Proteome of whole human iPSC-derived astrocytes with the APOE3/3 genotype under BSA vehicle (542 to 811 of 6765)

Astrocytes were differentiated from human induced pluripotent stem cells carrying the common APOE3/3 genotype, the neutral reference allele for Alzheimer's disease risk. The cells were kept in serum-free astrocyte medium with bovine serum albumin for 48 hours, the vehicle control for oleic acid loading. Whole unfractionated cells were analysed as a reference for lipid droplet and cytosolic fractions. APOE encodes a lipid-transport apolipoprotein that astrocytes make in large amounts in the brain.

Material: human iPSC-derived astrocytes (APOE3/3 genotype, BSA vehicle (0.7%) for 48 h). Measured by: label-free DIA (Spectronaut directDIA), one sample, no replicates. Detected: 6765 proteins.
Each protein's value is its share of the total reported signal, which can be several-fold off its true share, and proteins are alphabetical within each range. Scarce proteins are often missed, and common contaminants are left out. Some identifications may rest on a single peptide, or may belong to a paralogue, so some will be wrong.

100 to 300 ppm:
ABCD3 – ATP-binding cassette sub-family D member 3 [P28288]
ACLY – ATP-citrate synthase [P53396]
ACOT1 – Acyl-coenzyme A thioesterase 1 [Q86TX2]
ACOT13 – Acyl-coenzyme A thioesterase 13 [Q9NPJ3]
ACOX2 – Peroxisomal acyl-coenzyme A oxidase 2 [Q99424]
ACTR3 – Actin-related protein 3 [P61158]
ADAMTSL4 – ADAMTS-like protein 4 [Q6UY14]
ADH1B – All-trans-retinol dehydrogenase [NAD(+)] ADH1B [P00325]
ADH5 – Alcohol dehydrogenase class-3 [P11766]
AGK – Acylglycerol kinase, mitochondrial [Q53H12]
AGO2 – Protein argonaute-2 [Q9UKV8]
AHNAK2 – Protein AHNAK2 [Q8IVF2]
AK1 – Adenylate kinase isoenzyme 1 [P00568]
ALDH18A1 – Delta-1-pyrroline-5-carboxylate synthase [P54886]
ALDH9A1 – 4-trimethylaminobutyraldehyde dehydrogenase [P49189]
ALK – ALK tyrosine kinase receptor [Q9UM73]
ALKAL2 – ALK and LTK ligand 2 [Q6UX46]
ANGPTL4 – Angiopoietin-related protein 4 [Q9BY76]
ANP32A – Acidic leucine-rich nuclear phosphoprotein 32 family member A [P39687]
ANXA4 – Annexin A4 [P09525]
AP2S1 – AP-2 complex subunit sigma [P53680]
ARF3/ARF1 – ADP-ribosylation factor 3 [P61204]
ARL8A – ADP-ribosylation factor-like protein 8A [Q96BM9]
ARL8B – ADP-ribosylation factor-like protein 8B [Q9NVJ2]
ARPC1B – Actin-related protein 2/3 complex subunit 1B [O15143]
ARSA – Arylsulfatase A [P15289]
ATP1B3 – Sodium/potassium-transporting ATPase subunit beta-3 [P54709]
ATP2A2 – Sarcoplasmic/endoplasmic reticulum calcium ATPase 2 [P16615]
ATP5MG – ATP synthase F(0) complex subunit g, mitochondrial [O75964]
ATP5PB – ATP synthase peripheral stalk subunit b, mitochondrial [P24539]
ATP6V0A1 – V-type proton ATPase 116 kDa subunit a 1 [Q93050]
C1GALT1C1 – C1GALT1-specific chaperone 1 [Q96EU7]
CAMK2D – Calcium/calmodulin-dependent protein kinase type II subunit delta [Q13557]
CASP8 – Caspase-8 [Q14790]
CAT – Catalase [P04040]
CCDC138 – Coiled-coil domain-containing protein 138 [Q96M89]
CCDC47 – PAT complex subunit CCDC47 [Q96A33]
CCT2 – T-complex protein 1 subunit beta [P78371]
CCT5 – T-complex protein 1 subunit epsilon [P48643]
CCT6A – T-complex protein 1 subunit zeta [P40227]
CD46 – Membrane cofactor protein [P15529]
CD47 – Leukocyte surface antigen CD47 [Q08722]
CDH3 – Cadherin-3 [P22223]
CDK5RAP3 – CDK5 regulatory subunit-associated protein 3 [Q96JB5]
CEPT1 – Choline/ethanolaminephosphotransferase 1 [Q9Y6K0]
CHID1 – Chitinase domain-containing protein 1 [Q9BWS9]
CLIC4 – Chloride intracellular channel protein 4 [Q9Y696]
CLN5 – Bis(monoacylglycero)phosphate synthase CLN5 [O75503]
CNDP2 – Cytosolic non-specific dipeptidase [Q96KP4]
CNOT11 – CCR4-NOT transcription complex subunit 11 [Q9UKZ1]
CNP – 2',3'-cyclic-nucleotide 3'-phosphodiesterase [P09543]
COL11A1 – Collagen alpha-1(XI) chain [P12107]
COL15A1 – Collagen alpha-1(XV) chain [P39059]
CRYZ – Quinone oxidoreductase [Q08257]
CSPG4 – Chondroitin sulfate proteoglycan 4 [Q6UVK1]
CTNNB1 – Catenin beta-1 [P35222]
CTNND1 – Catenin delta-1 [O60716]
CTSK – Cathepsin K [P43235]
CTTN – Src substrate cortactin [Q14247]
CUL7 – Cullin-7 [Q14999]
DAD1 – Dolichyl-diphosphooligosaccharide--protein glycosyltransferase subunit DAD1 [P61803]
DBN1 – Drebrin [Q16643]
DDX3X – ATP-dependent RNA helicase DDX3X [O00571]
DIAPH2 – Protein diaphanous homolog 2 [O60879]
DKC1 – H/ACA ribonucleoprotein complex subunit DKC1 [O60832]
DLAT – Dihydrolipoyllysine-residue acetyltransferase component of pyruvate dehydrogenase complex, mitochondrial [P10515]
DNAJB11 – DnaJ homolog subfamily B member 11 [Q9UBS4]
DPH2 – 2-(3-amino-3-carboxypropyl)histidine synthase subunit 2 [Q9BQC3]
DPM1 – Dolichol-phosphate mannosyltransferase subunit 1 [O60762]
DPYSL3 – Dihydropyrimidinase-related protein 3 [Q14195]
DUS2 – tRNA-dihydrouridine(20) synthase [NAD(P)+]-like [Q9NX74]
DYNC1H1 – Cytoplasmic dynein 1 heavy chain 1 [Q14204]
EIF3C – Eukaryotic translation initiation factor 3 subunit C [Q99613]
ENDOD1 – Endonuclease domain-containing 1 protein [O94919]
ENPP4 – Bis(5'-adenosyl)-triphosphatase ENPP4 [Q9Y6X5]
EPB41L3 – Band 4.1-like protein 3 [Q9Y2J2]
ERAP1 – Endoplasmic reticulum aminopeptidase 1 [Q9NZ08]
EVI5 – Ecotropic viral integration site 5 protein homolog [O60447]
FADS2 – Acyl-CoA 6-desaturase [O95864]
FAF2 – FAS-associated factor 2 [Q96CS3]
FLOT2 – Flotillin-2 [Q14254]
FUS – RNA-binding protein FUS [P35637]
GAR1 – H/ACA ribonucleoprotein complex subunit 1 [Q9NY12]
GFM2 – Ribosome-releasing factor 2, mitochondrial [Q969S9]
GGPS1 – Geranylgeranyl pyrophosphate synthase [O95749]
GGT7 – Glutathione hydrolase 7 [Q9UJ14]
GIPC1 – PDZ domain-containing protein GIPC1 [O14908]
GMEB1 – Glucocorticoid modulatory element-binding protein 1 [Q9Y692]
GNA11 – Guanine nucleotide-binding protein subunit alpha-11 [P29992]
GNG12 – Guanine nucleotide-binding protein G(I)/G(S)/G(O) subunit gamma-12 [Q9UBI6]
GOLT1B – Vesicle transport protein GOT1B [Q9Y3E0]
GPC1 – Glypican-1 [P35052]
GPC6 – Glypican-6 [Q9Y625]
GPR89A/GPR89B – Golgi pH regulator A [B7ZAQ6]
GPX8 – Probable glutathione peroxidase 8 [Q8TED1]
GRHPR – Glyoxylate reductase/hydroxypyruvate reductase [Q9UBQ7]
GRN – Progranulin [P28799]
GTPBP10 – GTP-binding protein 10 [A4D1E9]
H2AC21 – Histone H2A type 2-B [Q8IUE6]
HARS1 – Histidine--tRNA ligase, cytoplasmic [P12081]
HDGFL3 – Hepatoma-derived growth factor-related protein 3 [Q9Y3E1]
HLA-A – HLA class I histocompatibility antigen, A alpha chain [P04439]
HMGA1 – High mobility group protein HMG-I/HMG-Y [P17096]
HMGCL – Hydroxymethylglutaryl-CoA lyase, mitochondrial [P35914]
HNRNPDL – Heterogeneous nuclear ribonucleoprotein D-like [O14979]
HNRNPH3 – Heterogeneous nuclear ribonucleoprotein H3 [P31942]
HSPA4 – Heat shock 70 kDa protein 4 [P34932]
IDH2 – Isocitrate dehydrogenase [NADP], mitochondrial [P48735]
IDUA – Alpha-L-iduronidase [P35475]
INA – Alpha-internexin [Q16352]
ITPR3 – Inositol 1,4,5-trisphosphate-gated calcium channel ITPR3 [Q14573]
KRT19 – Keratin, type I cytoskeletal 19 [P08727]
KRT8 – Keratin, type II cytoskeletal 8 [P05787]
KRTCAP2 – Dolichyl-diphosphooligosaccharide--protein glycosyltransferase subunit KCP2 [Q8N6L1]
KTN1 – Kinectin [Q86UP2]
L1TD1 – LINE-1 type transposase domain-containing protein 1 [Q5T7N2]
LARS1 – Leucine--tRNA ligase, cytoplasmic [Q9P2J5]
LEMD2 – LEM domain-containing protein 2 [Q8NC56]
LONP1 – Lon protease homolog, mitochondrial [P36776]
MANBA – Beta-mannosidase [O00462]
MAP1B – Microtubule-associated protein 1B [P46821]
MAPK1 – Mitogen-activated protein kinase 1 [P28482]
MAPK15 – Mitogen-activated protein kinase 15 [Q8TD08]
MATR3 – Matrin-3 [P43243]
MCM4 – DNA replication licensing factor MCM4 [P33991]
MGST1 – Microsomal glutathione S-transferase 1 [P10620]
MIF – Macrophage migration inhibitory factor [P14174]
MINPP1 – Multiple inositol polyphosphate phosphatase 1 [Q9UNW1]
MLEC – Malectin [Q14165]
MMP14 – Matrix metalloproteinase-14 [P50281]
MPDU1 – Mannose-P-dolichol utilization defect 1 protein [O75352]
MRPL15 – Large ribosomal subunit protein uL15m [Q9P015]
MRPL38 – Large ribosomal subunit protein mL38 [Q96DV4]
MTA2 – Metastasis-associated protein MTA2 [O94776]
NAGA – Alpha-N-acetylgalactosaminidase [P17050]
NAGLU – Alpha-N-acetylglucosaminidase [P54802]
NDUFA13 – NADH dehydrogenase [ubiquinone] 1 alpha subcomplex subunit 13 [Q9P0J0]
NDUFB6 – NADH dehydrogenase [ubiquinone] 1 beta subcomplex subunit 6 [O95139]
NDUFS1 – NADH-ubiquinone oxidoreductase 75 kDa subunit, mitochondrial [P28331]
NDUFS3 – NADH dehydrogenase [ubiquinone] iron-sulfur protein 3, mitochondrial [O75489]
NEXN – Nexilin [Q0ZGT2]
NHERF2 – Na(+)/H(+) exchange regulatory cofactor NHE-RF2 [Q15599]
NIBAN2 – Protein Niban 2 [Q96TA1]
NIPSNAP2 – Protein NipSnap homolog 2 [O75323]
NME1 – Nucleoside diphosphate kinase A [P15531]
NNMT – Nicotinamide N-methyltransferase [P40261]
NNT – NAD(P) transhydrogenase, mitochondrial [Q13423]
NOMO1 – BOS complex subunit NOMO1 [Q15155]
NOP56 – Nucleolar protein 56 [O00567]
NOP58 – Nucleolar protein 58 [Q9Y2X3]
NPEPPS – Puromycin-sensitive aminopeptidase [P55786]
NSDHL – Sterol-4-alpha-carboxylate 3-dehydrogenase, decarboxylating [Q15738]
NT5DC2 – 5'-nucleotidase domain-containing protein 2 [Q9H857]
OCIAD2 – OCIA domain-containing protein 2 [Q56VL3]
OXCT1 – Succinyl-CoA:3-ketoacid coenzyme A transferase 1, mitochondrial [P55809]
P3H1 – Prolyl 3-hydroxylase 1 [Q32P28]
PAICS – Bifunctional phosphoribosylaminoimidazole carboxylase/phosphoribosylaminoimidazole succinocarboxamide synthetase [P22234]
PAM – Peptidyl-glycine alpha-amidating monooxygenase [P19021]
PARK7 – Parkinson disease protein 7 [Q99497]
PBX1 – Pre-B-cell leukemia transcription factor 1 [P40424]
PBXIP1 – Pre-B-cell leukemia transcription factor-interacting protein 1 [Q96AQ6]
PELP1 – Proline-, glutamic acid- and leucine-rich protein 1 [Q8IZL8]
PGRMC1 – Membrane-associated progesterone receptor component 1 [O00264]
PGRMC2 – Membrane-associated progesterone receptor component 2 [O15173]
PLIN3 – Perilipin-3 [O60664]
PLS3 – Plastin-3 [P13797]
PMPCA – Mitochondrial-processing peptidase subunit alpha [Q10713]
POFUT1 – GDP-fucose protein O-fucosyltransferase 1 [Q9H488]
POR – NADPH--cytochrome P450 reductase [P16435]
PPP2CB – Serine/threonine-protein phosphatase 2A catalytic subunit beta isoform [P62714]
PRPH – Peripherin [P41219]
PRXL2A – Peroxiredoxin-like 2A [Q9BRX8]
PSMA1 – Proteasome subunit alpha type-1 [P25786]
PSMA2 – Proteasome subunit alpha type-2 [P25787]
PSMA3 – Proteasome subunit alpha type-3 [P25788]
PSMA4 – Proteasome subunit alpha type-4 [P25789]
PSMA6 – Proteasome subunit alpha type-6 [P60900]
PSMC6 – 26S proteasome regulatory subunit 10B [P62333]
PSMD1 – 26S proteasome non-ATPase regulatory subunit 1 [Q99460]
PSMD2 – 26S proteasome non-ATPase regulatory subunit 2 [Q13200]
PTK7 – Inactive tyrosine-protein kinase 7 [Q13308]
PYGM – Glycogen phosphorylase, muscle form [P11217]
QDPR – Dihydropteridine reductase [P09417]
RAB14 – Ras-related protein Rab-14 [P61106]
RAB27A – Ras-related protein Rab-27A [P51159]
RAB6A – Ras-related protein Rab-6A [P20340]
RALY – RNA-binding protein Raly [Q9UKM9]
RBMX – RNA-binding motif protein, X chromosome [P38159]
RCN1 – Reticulocalbin-1 [Q15293]
REEP5 – Receptor expression-enhancing protein 5 [Q00765]
RPA2 – Replication protein A 32 kDa subunit [P15927]
RPL17 – Large ribosomal subunit protein uL22 [P18621]
RPL18A – Large ribosomal subunit protein eL20 [Q02543]
RPL23A – Large ribosomal subunit protein uL23 [P62750]
RPL24 – Large ribosomal subunit protein eL24 [P83731]
RPL34 – Large ribosomal subunit protein eL34 [P49207]
RPL36 – Large ribosomal subunit protein eL36 [Q9Y3U8]
RPS10 – Small ribosomal subunit protein eS10 [P46783]
RPS12 – Small ribosomal subunit protein eS12 [P25398]
RPS19 – Small ribosomal subunit protein eS19 [P39019]
RPS20 – Small ribosomal subunit protein uS10 [P60866]
RPS5 – Small ribosomal subunit protein uS7 [P46782]
RPSA – Small ribosomal subunit protein uS2 [P08865]
RUVBL2 – RuvB-like 2 [Q9Y230]
S100A10 – Protein S100-A10 [P60903]
SACM1L – Phosphatidylinositol-3-phosphatase SAC1 [Q9NTJ5]
SAFB – Scaffold attachment factor B1 [Q15424]
SCCPDH – Saccharopine dehydrogenase-like oxidoreductase [Q8NBX0]
SCFD1 – Sec1 family domain-containing protein 1 [Q8WVM8]
SEC61G – Protein transport protein Sec61 subunit gamma [P60059]
SF3B2 – Splicing factor 3B subunit 2 [Q13435]
SF3B3 – Splicing factor 3B subunit 3 [Q15393]
SFN – 14-3-3 protein sigma [P31947]
SFPQ – Splicing factor, proline- and glutamine-rich [P23246]
SLC25A6 – ADP/ATP translocase 3 [P12236]
SLC44A2 – Choline transporter-like protein 2 [Q8IWA5]
SMPD4 – Sphingomyelin phosphodiesterase 4 [Q9NXE4]
SNRNP200 – U5 small nuclear ribonucleoprotein 200 kDa helicase [O75643]
SNRNP70 – U1 small nuclear ribonucleoprotein 70 kDa [P08621]
SNRPF – Small nuclear ribonucleoprotein F [P62306]
SNRPGP15/SNRPG – Putative small nuclear ribonucleoprotein G-like protein 15 [A8MWD9]
SNTB2 – Beta-2-syntrophin [Q13425]
SNU13 – NHP2-like protein 1 [P55769]
SNX12 – Sorting nexin-12 [Q9UMY4]
SPATA20 – Spermatogenesis-associated protein 20 [Q8TB22]
SPCS2 – Signal peptidase complex subunit 2 [Q15005]
SPCS3 – Signal peptidase complex subunit 3 [P61009]
SPRYD7 – SPRY domain-containing protein 7 [Q5W111]
SPTBN4 – Spectrin beta chain, non-erythrocytic 4 [Q9H254]
SRPX – Sushi repeat-containing protein SRPX [P78539]
SRPX2 – Sushi repeat-containing protein SRPX2 [O60687]
SRSF2 – Serine/arginine-rich splicing factor 2 [Q01130]
SRSF7 – Serine/arginine-rich splicing factor 7 [Q16629]
STEAP3 – Metalloreductase STEAP3 [Q658P3]
STIP1 – Stress-induced-phosphoprotein 1 [P31948]
STOML2 – Stomatin-like protein 2, mitochondrial [Q9UJZ1]
STT3A – Dolichyl-diphosphooligosaccharide--protein glycosyltransferase subunit STT3A [P46977]
STT3B – Dolichyl-diphosphooligosaccharide--protein glycosyltransferase subunit STT3B [Q8TCJ2]
SUCLG1 – Succinate--CoA ligase [ADP/GDP-forming] subunit alpha, mitochondrial [P53597]
SURF1 – Surfeit locus protein 1 [Q15526]
SYNCRIP – Heterogeneous nuclear ribonucleoprotein Q [O60506]
SYPL1 – Synaptophysin-like protein 1 [Q16563]
TCP1 – T-complex protein 1 subunit alpha [P17987]
TENM3 – Teneurin-3 [Q9P273]
TEX10 – Testis-expressed protein 10 [Q9NXF1]
THBS1 – Thrombospondin-1 [P07996]
THRAP3 – Thyroid hormone receptor-associated protein 3 [Q9Y2W1]
TIMM50 – Mitochondrial import inner membrane translocase subunit TIM50 [Q3ZCQ8]
TLN1 – Talin-1 [Q9Y490]
TMEM167A – Protein kish-A [Q8TBQ9]
TMEM33 – Transmembrane protein 33 [P57088]
TOMM70 – Mitochondrial import receptor subunit TOM70 [O94826]
TOR1AIP1 – Torsin-1A-interacting protein 1 [Q5JTV8]
TP53BP1 – TP53-binding protein 1 [Q12888]
TPM3 – Tropomyosin alpha-3 chain [P06753]
TRIM28 – Transcription intermediary factor 1-beta [Q13263]
TRMT61A – tRNA (adenine(58)-N(1))-methyltransferase catalytic subunit TRMT61A [Q96FX7]
TRMU – Mitochondrial tRNA-specific 2-thiouridylase 1 [O75648]
TTL – Tubulin--tyrosine ligase [Q8NG68]
TXNIP – Thioredoxin-interacting protein [Q9H3M7]
UBE2V1 – Ubiquitin-conjugating enzyme E2 variant 1 [Q13404]
UBXN8 – UBX domain-containing protein 8 [O00124]
UFC1 – Ubiquitin-fold modifier-conjugating enzyme 1 [Q9Y3C8]
USP5 – Ubiquitin carboxyl-terminal hydrolase 5 [P45974]
USP6NL – USP6 N-terminal-like protein [Q92738]
VPS35 – Vacuolar protein sorting-associated protein 35 [Q96QK1]
WDR74 – WD repeat-containing protein 74 [Q6RFH5]
YWHAG – 14-3-3 protein gamma [P61981]
YWHAZ – 14-3-3 protein zeta/delta [P63104]
ZDHHC2 – Palmitoyltransferase ZDHHC2 [Q9UIJ5]